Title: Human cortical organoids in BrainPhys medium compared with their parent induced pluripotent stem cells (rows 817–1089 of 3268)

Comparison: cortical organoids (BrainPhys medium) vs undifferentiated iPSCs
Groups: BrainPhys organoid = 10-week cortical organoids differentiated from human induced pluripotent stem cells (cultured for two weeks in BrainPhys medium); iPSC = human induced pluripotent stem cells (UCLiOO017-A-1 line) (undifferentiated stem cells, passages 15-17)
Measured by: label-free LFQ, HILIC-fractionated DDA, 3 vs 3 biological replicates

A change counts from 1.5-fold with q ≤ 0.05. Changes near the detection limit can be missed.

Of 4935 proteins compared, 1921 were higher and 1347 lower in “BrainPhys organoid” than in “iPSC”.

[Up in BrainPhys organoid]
Gene name	Fold change	Consistent replicates
PIP5K1C	6.8-fold	3/3
NEDD4L	6.7-fold	3/3
RAB6A	6.7-fold	3/3
GGH	6.6-fold	3/3
FAHD1	6.6-fold	3/3
SUCLG1	6.6-fold	3/3
CS	6.6-fold	3/3
NDUFB1	6.6-fold	3/3
EDIL3	6.5-fold	3/3
ARRB1	6.5-fold	3/3
LANCL2	6.5-fold	3/3
ERGIC1	6.5-fold	3/3
SESTD1	6.5-fold	3/3
SUCLA2	6.5-fold	3/3
TOLLIP	6.4-fold	3/3
FHL1	6.4-fold	3/3
PNPO	6.4-fold	3/3
NPTN	6.3-fold	3/3
ACSL1	6.3-fold	3/3
CFL2	6.3-fold	3/3
RTN4	6.3-fold	3/3
TBCK	6.2-fold	3/3
DDX39A	6.2-fold	2/2
OPTN	6.1-fold	3/3
WASF1	6.1-fold	3/3
NDUFB7	6.1-fold	3/3
ERLEC1	6.1-fold	3/3
ATP6V1H	6-fold	3/3
TMEM70	6-fold	3/3
OXR1	6-fold	3/3
KIF3B	6-fold	3/3
NCEH1	5.9-fold	3/3
ACAT1	5.9-fold	3/3
CYRIB	5.9-fold	3/3
WWC1	5.9-fold	3/3
RTN3	5.8-fold	3/3
PURB	5.8-fold	3/3
DAAM1	5.8-fold	3/3
YWHAQ	5.8-fold	3/3
KIF5C	5.8-fold	3/3
NUDT2	5.8-fold	3/3
CYBC1	5.8-fold	3/3
AMPH	5.8-fold	3/3
PDHB	5.7-fold	3/3
MICAL3	5.7-fold	3/3
PPP2R5E	5.7-fold	3/3
NDUFV1	5.7-fold	3/3
MARK4	5.7-fold	3/3
AGPAT1	5.7-fold	3/3
MAP1B	5.7-fold	3/3
GUK1	5.6-fold	3/3
TP53I11	5.6-fold	3/3
SNX30	5.6-fold	3/3
RRAGC	5.6-fold	3/3
MTCH2	5.6-fold	3/3
HK1	5.5-fold	3/3
NOVA2	5.5-fold	3/3
ATP5PD	5.5-fold	3/3
AGO3	5.5-fold	3/3
ATRN	5.5-fold	3/3
ATP5F1C	5.4-fold	3/3
GABRA3	5.4-fold	3/3
MRPL53	5.4-fold	2/2
ACTR10	5.4-fold	3/3
FBXO2	5.3-fold	3/3
SNRPD3	5.3-fold	3/3
PRKAG1	5.3-fold	3/3
ATP6V1A	5.2-fold	3/3
TUBB2B	5.2-fold	3/3
MRPS16	5.2-fold	3/3
PRKRA	5.2-fold	3/3
DCTN3	5.2-fold	3/3
VAT1L	5.2-fold	3/3
IGSF8	5.2-fold	3/3
ROGDI	5.2-fold	3/3
INPP5F	5.1-fold	3/3
BASP1	5.1-fold	3/3
FARP1	5.1-fold	3/3
ARHGEF12	5.1-fold	3/3
SLC25A5	5.1-fold	3/3
ATP5PB	5.1-fold	3/3
CAPN2	5-fold	3/3
GATD1	5-fold	3/3
ARHGAP21	5-fold	3/3
CYFIP2	5-fold	3/3
RPS17	5-fold	3/3
DLG4	5-fold	3/3
AGK	5-fold	3/3
ACOT1/ACOT2	4.9-fold	3/3
NDUFA12	4.9-fold	3/3
ALCAM	4.9-fold	3/3

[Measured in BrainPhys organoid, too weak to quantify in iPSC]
Symbol	Replicates detected
TOMM40L	3/3
FAM120C	3/3
NECAB2	3/3
ARL10	3/3
TRIM67	3/3
SLC17A6	3/3
SLC9A6	3/3
NRXN3	3/3
NDUFAF5	3/3
PHACTR1	3/3
ABCD2	3/3
SMAP2	3/3
CELF5	3/3
PAK5	3/3
CACNB3	3/3
CNR1	3/3
BAX	3/3
NSG2	3/3
RAC3	3/3
RAB4B	3/3
CAMK1	3/3
CACNB1	3/3
DNER	3/3
PDE4B	3/3
SEC61A2	3/3
CDH11	3/3
NFIA	3/3
PRKAG2	3/3
APLP1	3/3
ERC2	3/3
SPTBN4	3/3
PDE10A	3/3
PCDHA4	3/3
NRBP2	3/3
STUM	3/3
SCN3B	3/3
DMTN	3/3
ANO8	3/3
AGAP2	3/3
GRIA1	3/3
GNB5	3/3
AMN1	3/3
CRTAC1	3/3
POU3F2	3/3
SYT5	3/3
PPP3CC	3/3
LMTK3	3/3
ACSF2	3/3
GFOD1	3/3
EPDR1	3/3
GABRG2	3/3
PITPNM3	3/3
STS	3/3
GUCY1A2	3/3
COMMD3	3/3
PLXNC1	3/3
SLC44A5	3/3
TMEM120A	3/3
LRRC8B	3/3
PLPPR2	3/3
MEIS2/MEIS1	3/3
FLRT2	3/3
CHD3	3/3
THEM6	3/3
FJX1	3/3
SMARCD3	3/3
REM2	3/3
BCKDHB	3/3
PCDH17	3/3
BTBD8	3/3
ST8SIA2	3/3
NDUFC1	3/3
PURG	3/3
CPNE8	3/3
TAPT1	3/3
TPD52L1	3/3
GABBR2	3/3
OLFM3	3/3
DCC	3/3
HCN4	3/3
SPOCK2	3/3
CCDC136	3/3
NIPSNAP3B	3/3
GRK5	3/3
ABLIM2	3/3
NLGN2	3/3
GRM3	3/3
PLCL1	3/3
NUDT19	3/3
OSBP2	3/3
STMN4	3/3

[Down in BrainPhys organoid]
Gene	Fold change	Consistent replicates
CSTF2T	8.5-fold	2/2
MRTO4	8.5-fold	3/3
SWAP70	8.4-fold	3/3
USP19	8.3-fold	2/2
SRPK1	8.3-fold	3/3
XRN1	8.3-fold	2/2
ECD	8.3-fold	2/2
WBP11	8.2-fold	3/3
RAD21	8.2-fold	3/3
NUP43	8.1-fold	2/2
PRMT7	8.1-fold	2/2
AMOTL2	8.1-fold	2/2
CRLF3	8-fold	3/3
ELOA	8-fold	3/3
EHMT2	7.9-fold	2/2
ITGA6	7.9-fold	3/3
SF3A3	7.9-fold	3/3
CHAMP1	7.8-fold	3/3
MMP14	7.8-fold	2/2
WDR70	7.7-fold	3/3
DCP1B	7.7-fold	2/2
YBX3	7.7-fold	3/3
WDR3	7.6-fold	3/3
AHCTF1	7.6-fold	3/3
ATP5PF	7.6-fold	3/3
AKAP9	7.6-fold	3/3
PYM1	7.5-fold	2/2
TMPO	7.5-fold	3/3
QRICH1	7.4-fold	3/3
SF1	7.3-fold	3/3
UTP4	7.3-fold	3/3
PLS1	7.3-fold	2/2
CAD	7.3-fold	3/3
NOL11	7.3-fold	3/3
FADS2	7.2-fold	3/3
HEATR1	7.2-fold	3/3
SCD	7.2-fold	3/3
KATNA1	7.2-fold	2/2
WTAP	7.2-fold	3/3
XRN2	7.1-fold	3/3
SPTLC2	7.1-fold	3/3
DDX50	7-fold	3/3
PRCC	7-fold	3/3
HMBS	7-fold	2/2
ENSA	7-fold	3/3
PATL1	7-fold	3/3
SON	7-fold	3/3
DDX47	7-fold	2/2
EIF2A	6.9-fold	3/3
CREBBP	6.9-fold	2/2
SKP1	6.9-fold	2/2
RCL1	6.9-fold	2/2
ARHGEF1	6.9-fold	3/3
SUZ12	6.9-fold	2/2
HMGB2	6.8-fold	3/3
PPM1G	6.8-fold	3/3
DBI	6.7-fold	2/2
LEO1	6.7-fold	2/2
VIRMA	6.7-fold	3/3
RFC3	6.7-fold	3/3
TBC1D5	6.7-fold	2/2
DDX18	6.7-fold	3/3
PAF1	6.7-fold	3/3
BICD2	6.6-fold	3/3
DCAF13	6.6-fold	2/2
TTC1	6.6-fold	3/3
ZNF787	6.5-fold	2/2
BRD2	6.5-fold	3/3
NLE1	6.5-fold	3/3
ASCC3	6.5-fold	3/3
ALYREF	6.5-fold	3/3
PWP1	6.5-fold	3/3
TXLNA	6.5-fold	3/3
CHD4	6.5-fold	3/3
DAXX	6.5-fold	2/2
DFFA	6.4-fold	3/3
DHX29	6.4-fold	3/3
NSD2	6.4-fold	2/2
DDX20	6.4-fold	3/3
CTNNBL1	6.4-fold	3/3
LIG3	6.3-fold	3/3
PES1	6.3-fold	3/3
NUP62	6.3-fold	3/3
EXOSC9	6.2-fold	2/2
DUT	6.2-fold	3/3
RPF1	6.2-fold	2/2
METTL16	6.2-fold	2/2
YTHDF3	6.2-fold	3/3
SF3B1	6.2-fold	3/3
EDF1	6.2-fold	3/3
MFAP1	6.2-fold	3/3